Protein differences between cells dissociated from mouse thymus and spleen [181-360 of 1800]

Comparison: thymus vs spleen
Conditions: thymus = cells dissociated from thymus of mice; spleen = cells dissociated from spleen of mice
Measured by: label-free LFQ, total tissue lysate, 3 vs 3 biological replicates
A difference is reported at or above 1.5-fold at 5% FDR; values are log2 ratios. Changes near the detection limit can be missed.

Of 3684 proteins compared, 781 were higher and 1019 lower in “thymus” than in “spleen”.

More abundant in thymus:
Gene	Protein name	Log2 fold change	Replicates agreeing
Nfatc3	Nuclear factor of activated T-cells, cytoplasmic 3	+2.6	3/3
Prpf4	U4/U6 small nuclear ribonucleoprotein Prp4	+2.6	3/3
Svil	Supervillin	+2.5	3/3
Arl3	ADP-ribosylation factor-like protein 3	+2.5	3/3
Msh2	DNA mismatch repair protein Msh2	+2.5	3/3
Cyb5a	Cytochrome b5	+2.5	3/3
Stat5b	Signal transducer and activator of transcription 5B	+2.5	3/3
Ptprf	Receptor-type tyrosine-protein phosphatase F	+2.5	3/3
Impdh1	Inosine-5'-monophosphate dehydrogenase 1	+2.5	3/3
Slc16a1	Monocarboxylate transporter 1	+2.5	3/3
Mcm7	DNA replication licensing factor MCM7	+2.4	3/3
Atp1b1	Sodium/potassium-transporting ATPase subunit beta-1	+2.4	3/3
Ubap2	Ubiquitin-associated protein 2	+2.4	3/3
Nasp	Nuclear autoantigenic sperm protein	+2.4	3/3
Dhfr	Dihydrofolate reductase	+2.4	3/3
Mcm3	DNA replication licensing factor MCM3	+2.4	3/3
Aars2	Alanine--tRNA ligase, mitochondrial	+2.4	3/3
Ssna1	Microtubule nucleation factor SSNA1	+2.4	3/3
Sqor	Sulfide:quinone oxidoreductase, mitochondrial	+2.4	3/3
Pdlim2	PDZ and LIM domain protein 2	+2.4	3/3
Ctps1	CTP synthase 1	+2.4	3/3
Glrx3	Glutaredoxin-3	+2.3	3/3
Ttll12	Tubulin--tyrosine ligase-like protein 12	+2.3	3/3
Fabp5	Fatty acid-binding protein 5	+2.3	3/3
Fyb1	FYN-binding protein 1	+2.3	3/3
Acot7	Cytosolic acyl coenzyme A thioester hydrolase	+2.2	3/3
Lcp2	Lymphocyte cytosolic protein 2	+2.2	3/3
Asph	Aspartyl/asparaginyl beta-hydroxylase	+2.2	2/2
Plcg1	1-phosphatidylinositol 4,5-bisphosphate phosphodiesterase gamma-1	+2.2	3/3
Stmn1	Stathmin	+2.2	3/3
Bag6	Large proline-rich protein BAG6	+2.1	3/3
Ptma	Prothymosin alpha	+2.1	3/3
Metap2	Methionine aminopeptidase 2	+2.1	3/3
Mcm2	DNA replication licensing factor MCM2	+2.1	3/3
Hspa4l	Heat shock 70 kDa protein 4L	+2.1	3/3
Pola2	DNA polymerase alpha subunit B	+2.1	3/3
Cxcr4	C-X-C chemokine receptor type 4	+2.1	3/3
Tubb2a/Tubb2b	Tubulin beta-2A chain	+2.1	3/3
Carmil2	Capping protein, Arp2/3 and myosin-I linker protein 2	+2.1	3/3
Dgkz	Diacylglycerol kinase zeta	+2.0	3/3
Mcm4	DNA replication licensing factor MCM4	+2.0	3/3
Hdac2	Histone deacetylase 2	+2.0	3/3
Tapt1	Transmembrane anterior posterior transformation protein 1	+2.0	3/3
Casp2	Caspase-2	+2.0	3/3
Cdc73	Parafibromin	+2.0	3/3

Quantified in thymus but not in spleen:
Gene	Description	Replicates detected
Spc24	Kinetochore protein Spc24	3/3
Fas	Tumor necrosis factor receptor superfamily member 6	3/3
Pdcl	Phosducin-like protein	3/3
Ccdc6	Coiled-coil domain-containing protein 6	3/3
Epm2aip1	EPM2A-interacting protein 1	3/3
Q3TQI7	Splicing factor C9orf78 homolog	3/3
Chtf18	Chromosome transmission fidelity protein 18 homolog	3/3
Ssbp2	Single-stranded DNA-binding protein 2	3/3
Rprd1a	Regulation of nuclear pre-mRNA domain-containing protein 1A	3/3
Golph3	Golgi phosphoprotein 3	3/3
Sf3b4	Splicing factor 3B subunit 4	3/3
Gins1	DNA replication complex GINS protein PSF1	3/3
Tab1	TGF-beta-activated kinase 1 and MAP3K7-binding protein 1	3/3
Nfkbia	NF-kappa-B inhibitor alpha	3/3
Tcf12	Transcription factor 12	3/3
Iap	IgE-binding protein	3/3
Runx1	Runt-related transcription factor 1	3/3
Nup37	Nucleoporin Nup37	3/3
Luc7l3	Luc7-like protein 3	3/3
Klc3	Kinesin light chain 3	3/3
Psmg3	Proteasome assembly chaperone 3	3/3
Trip13	Pachytene checkpoint protein 2 homolog	3/3
Mnat1	CDK-activating kinase assembly factor MAT1	3/3
Rhoh	Rho-related GTP-binding protein RhoH	3/3
Kdm3a	Lysine-specific demethylase 3A	3/3
Srgap2	SLIT-ROBO Rho GTPase-activating protein 2	3/3
Rag2	V(D)J recombination-activating protein 2	3/3
Rab24	Ras-related protein Rab-24	3/3
Kifbp	KIF-binding protein	3/3
Smarcal1	SWI/SNF-related matrix-associated actin-dependent regulator of chromatin subfamily A-like protein 1	3/3
Ankrd10	Ankyrin repeat domain-containing protein 10	3/3
Rbl2	Retinoblastoma-like protein 2	3/3
Zer1	Protein zer-1 homolog	3/3
Ppil3	Peptidyl-prolyl cis-trans isomerase-like 3	3/3
Uck2	Uridine-cytidine kinase 2	3/3
Larp4b	La-related protein 4B	3/3
Sde2	Splicing regulator SDE2	3/3
Kti12	Protein KTI12 homolog	3/3
Helz	Probable helicase with zinc finger domain	3/3
Spc25	Kinetochore protein Spc25	3/3
Zfand6	AN1-type zinc finger protein 6	3/3
Clk3	Dual specificity protein kinase CLK3	3/3
Pclaf	PCNA-associated factor	3/3
Bag4	BAG family molecular chaperone regulator 4	3/3
Shcbp1	SHC SH2 domain-binding protein 1	3/3

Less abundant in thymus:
Symbol	Protein	Log2 fold change	Replicates agreeing
Asah1	Acid ceramidase	-3.8	2/2
Ckap4	Cytoskeleton-associated protein 4	-3.7	3/3
Lactb	Serine beta-lactamase-like protein LACTB, mitochondrial	-3.7	3/3
Capg	Macrophage-capping protein	-3.6	3/3
Arhgap17	Rho GTPase-activating protein 17	-3.5	3/3
Tpd52	Tumor protein D52	-3.5	3/3
Rufy1	RUN and FYVE domain-containing protein 1	-3.5	3/3
Acsl1	Long-chain-fatty-acid--CoA ligase 1	-3.4	3/3
Plek	Pleckstrin	-3.4	3/3
Gimap4	GTPase IMAP family member 4	-3.4	3/3
Stom	Stomatin	-3.4	2/2
Pck2	Phosphoenolpyruvate carboxykinase [GTP], mitochondrial	-3.3	3/3
Syk	Tyrosine-protein kinase SYK	-3.3	3/3
Kctd12	BTB/POZ domain-containing protein KCTD12	-3.3	3/3
Myo1e	Unconventional myosin-Ie	-3.3	3/3
Apoe	Apolipoprotein E	-3.3	2/2
Hsd17b11	Estradiol 17-beta-dehydrogenase 11	-3.2	3/3
H2-Q7/H2-Q9	H-2 class I histocompatibility antigen, Q7 alpha chain	-3.2	3/3
Prxl2a	Peroxiredoxin-like 2A	-3.2	2/2
Sting1	Stimulator of interferon genes protein	-3.1	3/3
Prcp	Lysosomal Pro-X carboxypeptidase	-3.1	2/2
Vamp8	Vesicle-associated membrane protein 8	-3.1	3/3
Hba	Hemoglobin subunit alpha	-3.1	3/3
Ctss	Cathepsin S	-3.0	3/3
Dglucy	D-glutamate cyclase, mitochondrial	-3.0	3/3
H2-K1	H-2 class I histocompatibility antigen, K-B alpha chain	-3.0	3/3
Nfkb2	Nuclear factor NF-kappa-B p100 subunit	-3.0	3/3
Rabep2	Rab GTPase-binding effector protein 2	-3.0	3/3
Clybl	Citramalyl-CoA lyase, mitochondrial	-2.9	3/3
Hbb-b1	Hemoglobin subunit beta-1	-2.9	3/3
Acox3	Peroxisomal acyl-coenzyme A oxidase 3	-2.9	3/3
Rigi	Antiviral innate immune response receptor RIG-I	-2.9	3/3
Itsn2	Intersectin-2	-2.8	3/3
Eml3	Echinoderm microtubule-associated protein-like 3	-2.8	2/2
Ttr	Transthyretin	-2.8	3/3
Hexb	Beta-hexosaminidase subunit beta	-2.8	3/3
Cmpk2	UMP-CMP kinase 2, mitochondrial	-2.8	3/3
Ywhag	14-3-3 protein gamma	-2.7	3/3
Ptpn6	Tyrosine-protein phosphatase non-receptor type 6	-2.7	3/3
Gstm1	Glutathione S-transferase Mu 1	-2.7	3/3
Mvp	Major vault protein	-2.7	3/3
Rnf213	E3 ubiquitin-protein ligase RNF213	-2.6	3/3
Acot2	Acyl-coenzyme A thioesterase 2, mitochondrial	-2.6	3/3
Eci1	Enoyl-CoA delta isomerase 1, mitochondrial	-2.6	3/3
Rel	Proto-oncogene c-Rel	-2.6	3/3

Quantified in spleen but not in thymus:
Gene	Description	Replicates detected
Hck	Tyrosine-protein kinase HCK	3/3
Scamp2	Secretory carrier-associated membrane protein 2	3/3
Ppp3ca	Protein phosphatase 3 catalytic subunit alpha	3/3
Slc28a2	Sodium/nucleoside cotransporter 2	3/3
H2-DMa	Class II histocompatibility antigen, M alpha chain	3/3
Ca1	Carbonic anhydrase 1	3/3
Polr2c	DNA-directed RNA polymerase II subunit RPB3	3/3
Pgap1	GPI inositol-deacylase	3/3
Tspo	Translocator protein	3/3
Gatd1	Glutamine amidotransferase-like class 1 domain-containing protein 1	3/3
S100a11	Protein S100-A11	3/3
Hk3	Hexokinase-3	3/3
Pde2a	cGMP-dependent 3',5'-cyclic phosphodiesterase	3/3
Retnlg	Resistin-like gamma	3/3
Itgb3	Integrin beta-3	3/3
Elane	Neutrophil elastase	3/3
Slc2a3	Solute carrier family 2, facilitated glucose transporter member 3	3/3
Scyl3	Protein-associating with the carboxyl-terminal domain of ezrin	3/3
Cd19	B-lymphocyte antigen CD19	3/3
Rag1	V(D)J recombination-activating protein 1	3/3
Fgd2	FYVE, RhoGEF and PH domain-containing protein 2	3/3
P01638	Ig kappa chain V-V region L6	3/3
Snrpg	Small nuclear ribonucleoprotein G	3/3
Ptprj	Receptor-type tyrosine-protein phosphatase eta	3/3
Irf8	Interferon regulatory factor 8	3/3
Mthfs	5-formyltetrahydrofolate cyclo-ligase	3/3
Sco1	Protein SCO1 homolog, mitochondrial	3/3
Dhrs7	Dehydrogenase/reductase SDR family member 7	3/3
Tlr9	Toll-like receptor 9	3/3
Timm8b	Mitochondrial import inner membrane translocase subunit Tim8 B	3/3
Thap12	52 kDa repressor of the inhibitor of the protein kinase	3/3
Dennd4b	DENN domain-containing protein 4B	3/3
Iglc2/Iglc3	Ig lambda-2 chain C region	3/3
P01843	Ig lambda-1 chain C region	3/3
Gmppa	Mannose-1-phosphate guanylyltransferase regulatory subunit alpha	3/3
Myo1f	Unconventional myosin-If	3/3
Apobr	Apolipoprotein B receptor	3/3
Unc93b1	Protein unc-93 homolog B1	3/3
Ganc	Neutral alpha-glucosidase C	3/3
Cyth4	Cytohesin-4	3/3
Kdsr	3-ketodihydrosphingosine reductase	3/3
Ear2	Eosinophil cationic protein 2	3/3
Dnase2	Deoxyribonuclease-2-alpha	3/3
Endog	Endonuclease G, mitochondrial	3/3
Prtn3	Myeloblastin	3/3